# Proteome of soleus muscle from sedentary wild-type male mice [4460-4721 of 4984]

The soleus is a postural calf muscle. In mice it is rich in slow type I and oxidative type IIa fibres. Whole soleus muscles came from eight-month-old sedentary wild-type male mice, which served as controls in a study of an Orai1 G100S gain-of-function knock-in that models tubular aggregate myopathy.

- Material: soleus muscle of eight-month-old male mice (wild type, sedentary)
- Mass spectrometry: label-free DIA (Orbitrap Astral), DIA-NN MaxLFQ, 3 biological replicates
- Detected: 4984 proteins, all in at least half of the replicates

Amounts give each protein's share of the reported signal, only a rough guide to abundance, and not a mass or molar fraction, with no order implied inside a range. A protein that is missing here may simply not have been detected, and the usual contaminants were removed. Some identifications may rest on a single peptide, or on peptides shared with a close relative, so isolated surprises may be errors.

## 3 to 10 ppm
1-acyl-sn-glycerol-3-phosphate acyltransferase beta (Agpat2); Ankyrin repeat and KH domain-containing 1 (Ankhd1); Amyloid-beta A4 precursor protein-binding family A member 3 (Apba3); Butyrophilin-like protein 9 (Btnl9); Scavenger receptor cysteine-rich type 1 protein M130 (Cd163); CD44 antigen (Cd44); Probable cytosolic iron-sulfur protein assembly protein CIAO1 (Ciao1); Lipid scramblase CLPTM1L (Clptm1l); Cytoplasmic polyadenylation element-binding protein 3 (Cpeb3).
RNA polymerase II subunit A C-terminal domain phosphatase (Ctdp1); Homeobox protein cut-like 1 (Cux1); Disheveled-associated activator of morphogenesis 1 (Daam1); Death-associated protein kinase 3 (Dapk3); Probable ATP-dependent RNA helicase DDX56 (Ddx56); Ephrin-B1 (Efnb1); Protein EFR3 homolog B (Efr3b); Exosome complex component 10 (Exosc10); F-box/SPRY domain-containing protein 1 (Fbxo45).
IgG receptor FcRn large subunit p51 (Fcgrt); FH1/FH2 domain-containing protein 3 (Fhod3); Fragile X messenger ribonucleoprotein 1 (Fmr1); Formin-binding protein 1 (Fnbp1); Protein FRG1 (Frg1); Galactocerebrosidase (Galc); ADP-ribosylation factor-binding protein GGA2 (Gga2); GPN-loop GTPase 1 (Gpn1); Homer protein homolog 3 (Homer3).
Interferon-induced transmembrane protein 2 (Ifitm2); Inhibitor of nuclear factor kappa-B kinase subunit beta (Ikbkb); Integral membrane protein 2B (Itm2b); Kelch-like protein 21 (Klhl21); Kelch-like protein 30 (Klhl30); MAGE family member D2 (Maged2); Mitogen-activated protein kinase kinase kinase 7 (Map3k7); Microfibrillar-associated protein 1A (Mfap1a/Mfap1b); Ubiquitin carboxyl-terminal hydrolase MINDY-2 (Mindy2).
Target of rapamycin complex subunit LST8 (Mlst8); Myeloid cell nuclear differentiation antigen-like protein (Mndal); 5-formyltetrahydrofolate cyclo-ligase (Mthfsl); Acyl carrier protein, mitochondrial (Ndufab1); Protein NEDD1 (Nedd1); Nucleolar protein 9 (Nop9); OCIA domain-containing protein 2 (Ociad2); Peroxisome assembly protein 26 (Pex26); Platelet factor 4 (Pf4).
GPI inositol-deacylase (Pgap1); Phosphatase and actin regulator 4 (Phactr4); DNA-directed RNA polymerases I and III subunit RPAC1 (Polr1c); Uncharacterized protein FLJ45252 homolog (Q6PIU9); Ras-related protein Rab-13 (Rab13); Ral GTPase-activating protein subunit beta (Ralgapb); RNA-binding protein 38 (Rbm38); Transcription factor p65 (Rela); RAB11-binding protein RELCH (Relch).
RING finger protein 214 (Rnf214); Ribosome production factor 2 homolog (Rpf2); RNA polymerase-associated protein RTF1 homolog (Rtf1); Reticulon-1 (Rtn1); Semaphorin-7A (Sema7a); Sharpin (Sharpin); Mitoferrin-2 (Slc25a28); Mothers against decapentaplegic homolog 3 (Smad3); SWI/SNF-related matrix-associated actin-dependent regulator of chromatin subfamily A member 2 (Smarca2).
Survival of motor neuron-related-splicing factor 30 (Smndc1); Small nuclear ribonucleoprotein F (Snrpf); Nuclear autoantigen Sp-100 (Sp100); Transforming acidic coiled-coil-containing protein 1 (Tacc1); TAF15 RNA polymerase II, TATA box binding protein (TBP)-associated factor (Taf15); TBC1 domain family member 15 (Tbc1d15); Bax inhibitor 1 (Tmbim6); TNFAIP3-interacting protein 1 (Tnip1); tRNA (guanine(37)-N(1))-methyltransferase (Trmt5).
U5 small nuclear ribonucleoprotein TSSC4 (Tssc4); Putative E3 ubiquitin-protein ligase UBR7 (Ubr7); Syndetin (Vps50); Vacuolar protein sorting-associated protein 8 homolog (Vps8); WD repeat-containing protein 44 (Wdr44); WD repeat-containing protein WRAP73 (Wrap73); Protein yippee-like 5 (Ypel5); Zinc finger protein ZPR1 (Zpr1); Protein zyg-11 homolog B (Zyg11b).

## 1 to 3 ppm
Tyrosine-protein kinase ABL2 (Abl2); Arf-GAP with coiled-coil, ANK repeat and PH domain-containing protein 2 (Acap2); Acyl-CoA synthetase short-chain family member 3, mitochondrial (Acss3); Adipose-secreted signaling protein (Adissp); Expressed sequence AI182371 (AI182371); Polyunsaturated fatty acid 5-lipoxygenase (Alox5); Angiomotin (Amot); Amphiphysin (Amph); Ankyrin repeat domain-containing protein 13A (Ankrd13a); Apolipoprotein A-II (Apoa2); Arf-GAP with Rho-GAP domain, ANK repeat and PH domain-containing protein 1 (Arap1); Brefeldin A-inhibited guanine nucleotide-exchange protein 1 (Arfgef1); Rho GTPase-activating protein 21 (Arhgap21).
Rho GTPase-activating protein 35 (Arhgap35); Splicing regulator ARVCF (Arvcf); Autophagy-related protein 2 homolog B (Atg2b); Sodium/potassium-transporting ATPase subunit alpha-4 (Atp1a4); Copper-transporting ATPase 1 (Atp7a); Biogenesis of lysosome-related organelles complex 1 subunit 1 (Bloc1s1); BRCA1-associated protein (Brap); BTB/POZ domain-containing protein 1 (Btbd1); Complement C1s-1 subcomponent (C1s1); Phospholipid transfer protein C2CD2L (C2cd2l); Calcium-binding and coiled-coil domain-containing protein 1 (Calcoco1); CD109 antigen (Cd109); Cadherin-15 (Cdh15).
Cyclin-dependent kinase 11B (Cdk11b); Cilia- and flagella-associated protein 20 (Cfap20); Cilia- and flagella-associated protein 36 (Cfap36); Chromatin accessibility complex protein 1 (Chrac1); CAP-Gly domain-containing linker protein 4 (Clip4); CCR4-NOT transcription complex subunit 2 (Cnot2); Conserved oligomeric Golgi complex subunit 3 (Cog3); COMM domain-containing protein 10 (Commd10); Cytochrome c oxidase subunit 4 isoform 2, mitochondrial (Cox4i2); Cleavage and polyadenylation specificity factor subunit 1 (Cpsf1); Cleavage and polyadenylation specificity factor subunit 3 (Cpsf3); Cytokine receptor-like factor 3 (Crlf3); Cytochrome P450 2F2 (Cyp2f2).
Death-associated protein kinase 2 (Dapk2); Protein diaphanous homolog 2 (Diaph2); Death-inducer obliterator 1 (Dido1); DnaJ homolog subfamily C member 21 (Dnajc21); Probable E3 ubiquitin-protein ligase DTX2 (Dtx2); EGF-containing fibulin-like extracellular matrix protein 2 (Efemp2); EH domain-binding protein 1 (Ehbp1); Band 4.1-like protein 3 (Epb41l3); GTPase Era, mitochondrial (Eral1); Exosome complex exonuclease RRP42 (Exosc7); Exostosin-like 2 (Extl2); Interferon-gamma-inducible GTPase Ifgga4 protein (F830016B08Rik); Protein FAM3A (Fam3a).
Fatty acyl-CoA reductase 1 (Far1); FERM, ARHGEF and pleckstrin domain-containing protein 1 (Farp1); F-box only protein 32 (Fbxo32); Peptidyl-prolyl cis-trans isomerase FKBP10 (Fkbp10); Peptidyl-prolyl cis-trans isomerase FKBP7 (Fkbp7); Folliculin (Flcn); Folliculin-interacting protein 1 (Fnip1); Gem-associated protein 5 (Gemin5); Glutamine--fructose-6-phosphate aminotransferase [isomerizing] 2 (Gfpt2); Golgi-associated plant pathogenesis-related protein 1 (Glipr2); N-acetylglucosaminyldiphosphodolichol N-acetylglucosaminyltransferase (Glt28d2); Guanine nucleotide-binding protein subunit alpha-14 (Gna14); 5-taurinomethyluridine-[tRNA] synthase subunit GTPB3, mitochondrial (Gtpbp3).
HEAT repeat-containing protein 5B (Heatr5b); HEAT repeat-containing protein 6 (Heatr6); Protein HEXIM1 (Hexim1); Heparan-alpha-glucosaminide N-acetyltransferase (Hgsnat); Serine protease HTRA1 (Htra1); Immunoglobulin kappa variable 4-53 (Igkv4-53); Immunoglobulin kappa chain variable 6-25 (Igkv6-25); Ig lambda-2 chain C region (Iglc2); IQ motif and SEC7 domain-containing protein 1 (Iqsec1); Probable E3 ubiquitin-protein ligase IRF2BPL (Irf2bpl); E3 ubiquitin-protein ligase Itchy (Itch); Integrin beta-2 (Itgb2); Lysine-specific demethylase 3B (Kdm3b).
Kelch-like ECH-associated protein 1 (Keap1); Kinase suppressor of Ras 1 (Ksr1); Lipopolysaccharide-binding protein (Lbp); Lactotransferrin (Ltf); Luc7-like protein 3 (Luc7l3); Leucine zipper protein 1 (Luzp1); Melanoma-associated antigen D1 (Maged1); Mitogen-activated protein kinase kinase kinase kinase 4 (Map4k4); Mapk-regulated corepressor-interacting protein 1 (Mcrip1); MAPK regulated corepressor interacting protein 2 (Mcrip2); Misshapen-like kinase 1 (Mink1); Max-like protein X (Mlx); Carbohydrate-responsive element-binding protein (Mlxipl).
Phosphatidylinositol-3,5-bisphosphate 3-phosphatase MTMR3 (Mtmr3); Peptide chain release factor 1-like, mitochondrial (Mtrf1l); Nuclear receptor corepressor 2 (Ncor2); Negative elongation factor A (Nelfa); Sialidase-1 (Neu1); Merlin (Nf2); Nuclear factor NF-kappa-B p100 subunit (Nfkb2); NHL repeat-containing protein 3 (Nhlrc3); MKI67 FHA domain-interacting nucleolar phosphoprotein (Nifk); Nitric oxide-associated protein 1 (Noa1); Nuclear respiratory factor 1 (Nrf1); tRNA (cytosine(72)-C(5))-methyltransferase NSUN6 (Nsun6); Nuclear pore complex protein Nup160 (Nup160).
Partitioning defective 3 homolog (Pard3); mRNA (2'-O-methyladenosine-N(6)-)-methyltransferase (Pcif1); Inactive tyrosine-protein kinase PEAK1 (Peak1); Proline-, glutamic acid- and leucine-rich protein 1 (Pelp1); Pescadillo homolog (Pes1); Peroxisomal biogenesis factor 19 (Pex19); Peroxisomal ATPase PEX6 (Pex6); Phosphatase and actin regulator (Phactr2); Phosphoinositide 3-kinase regulatory subunit 4 (Pik3r4); Phosphatidylinositol 5-phosphate 4-kinase type-2 gamma (Pip4k2c); Plakophilin-4 (Pkp4); Inactive phospholipase C-like protein 1 (Plcl1); Pleckstrin homology domain-containing family A member 1 (Plekha1).
Pleckstrin homology domain-containing family M member 2 (Plekhm2); Plexin-A1 (Plxna1); Protein O-glucosyltransferase 3 (Poglut3); POU domain, class 2, transcription factor 1 (Pou2f1); Ppfia1 protein (Ppfia1); Liprin-beta-2 (Ppfibp2); Protein phosphatase 1J (Ppm1j); Protein phosphatase 1 regulatory subunit 14C (Ppp1r14c); Protein phosphatase 1 regulatory subunit 21 (Ppp1r21); Nuclear inhibitor of protein phosphatase 1 (Ppp1r8); Serine/threonine-protein phosphatase 4 regulatory subunit 2 (Ppp4r2); cAMP-dependent protein kinase type II-beta regulatory subunit (Prkar2b); Protein prune homolog 2 (Prune2).
Receptor-type tyrosine-protein phosphatase gamma (Ptprg); Pseudouridylate synthase 7 homolog (Pus7); Peroxidasin homolog (Pxdn); Uncharacterized protein C19orf47 homolog (Q8R3Y5); Ras-related protein Rab-4A (Rab4a); Rab GTPase-activating protein 1-like (Rabgap1l); Rab-like protein 3 (Rabl3); Retinoblastoma-binding protein 5 (Rbbp5); RanBP-type and C3HC4-type zinc finger-containing protein 1 (Rbck1); Ribokinase (Rbks); RNA-binding protein 27 (Rbm27); All-trans-retinol 13,14-reductase (Retsat); Blood group Rh(D) polypeptide (Rhd).
Regulator of microtubule dynamics protein 2 (Rmdn2); Ribosomal protein S6 kinase beta-1 (Rps6kb1); U3 small nucleolar RNA-interacting protein 2 (Rrp9); Sphingosine 1-phosphate receptor 1 (S1pr1); Sphingosine-1-phosphate phosphatase 1 (Sgpp1); Nucleotide exchange factor SIL1 (Sil1); Tyrosine-protein phosphatase non-receptor type substrate 1 (Sirpa); Solute carrier family 25 member 44 (Slc25a44); Long-chain fatty acid transport protein 3 (Slc27a3); Serine/threonine-protein kinase SMG1 (Smg1); Nonsense-mediated mRNA decay factor SMG8 (Smg8); Nonsense-mediated mRNA decay factor SMG9 (Smg9); SNF-related serine/threonine-protein kinase (Snrk).
Sortilin-related receptor (Sorl1); SLIT-ROBO Rho GTPase-activating protein 2 (Srgap2); Cohesin subunit SA-1 (Stag1); Stimulator of interferon genes protein (Sting1); CST complex subunit STN1 (Stn1); SURP and G-patch domain-containing protein 1 (Sugp1); Formylglycine-generating enzyme (Sumf1); Synapsin-1 (Syn1); TBC1 domain family member 8B (Tbc1d8b); F-box-like/WD repeat-containing protein TBL1XR1 (Tbl1xr1); T-complex protein 11-like protein 2 (Tcp11l2); Telomeric repeat-binding factor 2 (Terf2); THO complex subunit 1 (Thoc1).
Putative divalent cation/proton antiporter TMEM165 (Tmem165); Protein O-mannosyl-transferase TMTC3 (Tmtc3); TNF receptor-associated factor 2 (Traf2); Pre-rRNA-processing protein TSR1 homolog (Tsr1); Uridine-cytidine kinase 1 (Uck1); Protein unc-119 homolog B (Unc119b); WD repeat and FYVE domain-containing protein 3 (Wdfy3); Exportin-5 (Xpo5); Zinc finger CCCH domain-containing protein 14 (Zc3h14); Zinc finger FYVE domain-containing protein 1 (Zfyve1); Cytoplasmic 60S subunit biogenesis factor ZNF622 (Znf622); Zinc finger ZZ-type and EF-hand domain-containing protein 1 (Zzef1).